Title: CRYBG1 (Beta/gamma crystallin domain-containing protein 1 isoform X1), Sus scrofa [A0A5G2QWA5]

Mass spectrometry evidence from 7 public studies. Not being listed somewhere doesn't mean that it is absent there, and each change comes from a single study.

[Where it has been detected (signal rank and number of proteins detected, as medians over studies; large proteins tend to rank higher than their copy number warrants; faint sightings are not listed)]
• anterior pituitary cells — rank 1000 of 6400 (1 study)
• pancreatic ductal organoids — rank 1600 of 8300 (1 study)
• ileum — rank 1600 of 3300 (1 study)
• IPEC-J2 cells — rank 1300 of 2000 (1 study)
• liver — rank 2300 of 5600 (1 study)
• pancreas — rank 3200 of 6500 (2 studies, 2700 to 3600)